MGAL_10B039074 – Arginine kinase, Mytilus galloprovincialis [A0A8B6G3L2]

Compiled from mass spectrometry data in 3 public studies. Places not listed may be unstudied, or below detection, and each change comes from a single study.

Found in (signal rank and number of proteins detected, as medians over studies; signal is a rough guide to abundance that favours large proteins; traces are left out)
  gill [#23 of 3600 (1 study)]
  oocytes [#120 of 2700 (1 study)]
  hemocytes [#370 of 1100 (1 study)]